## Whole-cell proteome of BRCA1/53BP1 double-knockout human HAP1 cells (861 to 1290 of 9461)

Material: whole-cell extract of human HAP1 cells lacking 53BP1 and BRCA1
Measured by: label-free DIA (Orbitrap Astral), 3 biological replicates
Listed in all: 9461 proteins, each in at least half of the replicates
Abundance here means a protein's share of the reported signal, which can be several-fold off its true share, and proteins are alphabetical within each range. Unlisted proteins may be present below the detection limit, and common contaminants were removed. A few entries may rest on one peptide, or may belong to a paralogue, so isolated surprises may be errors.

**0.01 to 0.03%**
ABCF1; ABCF2; ACAT2; ACIN1; ACO1; ACTR1A; ADGRE5/ADGRE2; ADRM1; ADSL; AGPS; AIMP2; ALDH1B1; ALDH5A1; ALDH7A1; ALDH9A1; ANTXR1; ANXA11; AP2A1/AP2A2; AP2S1; APMAP; ARL2; ARL3; ARMT1; ARPC1A; ARPC1B; ARPC3; ARPC5L.
ATP5PD; ATP6V1A; ATP6V1E1; ATXN2L/ATXN2; BAG2; BAG6; BANF1; BCAT1; BLVRB; BRCC3; BRIX1; CAMK4/RIPK2; CAPZA2; CBS; CCDC124; CCNB1; CDC5L; CDCA7; CDV3; CENPV; CHCHD2/CHCHD2P9; CHMP4B; CIAPIN1; CKAP5; CKMT1A; CLIC4; CLPX.
CLTA; CLUH; CNIH4; COG4; COPB2; COPE; COPS2; COPS6; CORO1B; COX6C; CSDE1; CSRP1; CSTF1; CTNND1; CTPS1; CUL4B/CUL4A; CYB5R3; DCTN2; DDX18; DDX42; DECR1; DENR; DIAPH1; DKC1; DNAJB11; DNAJC7; DNAJC8.
DNAJC9; DNMT1; DPYSL5; DSP; DTYMK; EDF1; EIF1AX/EIF1AY; EIF2A; EIF4G2; EIF5B; EMC1; EMD; ENO2; ENSA/ARPP19; EPB41L2; EPPK1; FAM50A; FDFT1; FKBP10; FLNB; FUBP3; FXR2/FMR1; GAR1; GCN1; GET3; GGH; GMFB.
GNAI2/GNAI3/GNAI1/…; GNAI3; GNB2/GNB1; GNE; GNL3; GOLGB1; GRB2; GRHPR; GRPEL1; GSR; GTF2F1; GTF3C3; GTPBP4; GYG1; H2BC26; HAUS7; HDAC1; HDAC6; HIBCH; HK1; HK2/HK1/HKDC1/…; HLA-A/HLA-C; HLA-C; HLA-E/HLA-B/HLA-A/…; HMGN1; HMOX2; HNRNPUL1.
HTATSF1; ISOC1; ITGB1; ITM2A; ITPA; ITPK1; JPT1; KPNA1/KPNA6/KPNA5; KPNA3; LAMP1; LARP1; LASP1; LBR; LETM1; LMAN2; LONP1; LRRC47; LSM2; LSM6; LYAR; LYPLA1; MAD2L1; MAT2B; MCTS1; ME2; MOGS; MRI1.
MRPS34; MRTO4; MTA2; MTAP; MTHFD1L; MTHFD2; MVD; MYDGF; NAA50; NAE1; NANS; NCAPD2; NCAPG; NDE1/NDEL1; NDUFA6; NDUFA9; NDUFB10; NDUFS1; NDUFS2; NDUFS3; NDUFS7; NDUFS8; NES; NHERF1; NIPSNAP1; NNT; NOC2L.
NOP16; NOP2; NPM3; NSUN2; NTMT1; NUDT5; NUP50; NUP93; NUP98; NXN; OXCT1; OXSR1; PAFAH1B3; PAIP1; PAK2; PBDC1; PCLAF; PCNP; PDAP1; PDS5A; PES1; PFKL; PFKM; PGM2; PHF5A; PHF6; PIMREG.
PIN4; PITPNB; PLCB3; PLIN3; PMPCB/UQCRC1; PNN; POLDIP2; POLDIP3; POLR2E; POLR2H; PPAT; PPID; PPIF; PPIH; PPIL1; PPM1G; PPP1CA; PPP1CB; PPP1CC; PPP1R14B; PPP1R7; PPP2R2A; PRKAR1A; PRMT5; PRPF31; PRPSAP2; PSMA2.
PSMC4; PSME2; PSMF1; PTPN1; PYCR1; PYGL; QARS1; QKI; RAB14; RAB35; RAB6A/RAB6B/RAB39A; RAC1; RANBP2/RGPD5/RGPD8/…; RB1CC1; RBM12; RBM4; RCN1; RCN2; RFC2; RFC3; RHOA; RNF114; RNF20; RPA2; RPL37A; RPS6KA1; SAP18.
SCAMP2; SCFD1; SDF2L1; SDHA; SEC61A1; SEC61B; SEH1L; SEPTIN6; SEPTIN8/SEPTIN11/SEPTIN6; SEPTIN9; SF1; SGTA; SKIC8; SLC25A11; SLC29A1; SLIRP; SMARCC1; SMC1A; SMC2; SMC3; SMC4; SNAP29; SNX2; SOAT1; SORD; SPAST; SPCS3.
SRP68; SRP72; SRPRB; SRRM1; SRRM2; SRRT; SRSF10/SRSF12; SRSF11; SRSF5; STK25/STK24/STK26; STK26; STOML2; STT3A; SURF4; TBCB; TBCD; TCEA1; TCERG1; TCOF1; TEX10; TFAM; THOC2; THRAP3; TIMM13; TIMM44; TIMM50; TM9SF4.
TMED2; TMEM167A; TMEM33; TMEM97; TMTC3; TOMM34; TOMM70; TSFM; TTC27; TTLL12; TWF1; TXNDC12; UBE2M; UBE2S; UBE2T; UBE2V1; UBL4A; UBL5; UBQLN1; UGDH; UHRF1; UQCR10; UQCRB; UQCRFS1/UQCRFS1P1; USO1; USP14; USP7.
VAPA; VPS13C; VPS26A; VPS29; VTA1; WDR12; WDR77; ZC3H15; ZMPSTE24; ZNF207; ZNF324/ZNF324B; ZNF326.

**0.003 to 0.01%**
AASDHPPT; AFG2A/PSMC5; AIP; AP1G1; APEH; ARL6IP5; ATN1; CDC123; CENPF; CHD1L; CHD4/CHD5; CIRBP.
COPS4; COPS5; COPZ1; CORO7; CTBP1/CTBP2; CTSB; DCAF7; DDX23; DHCR24; ECH1; EDC4; ENAH.
EXOC5; F11R; FANCI; FLOT2; GPC4/GPC6; GPS1; HM13; IKBIP; LUC7L3; MAGED2; MANF; MAP2K1.
MDM4; MRPS26; MTCH2; MTDH; MYG1; NCBP1; NDUFV2; NUP133; PAFAH1B1; PAFAH1B2; PDXDC1/PDXDC2P; PLCG2.
PNO1; POR; PSMG1; PSPH; RBBP4; RFC5; RO60; RPF2; RTRAF; SLC16A1; SNRNP40; SOD2.
SPART; SRI; TMED7; TMEM109; TMOD3; TRIP10; UBXN7.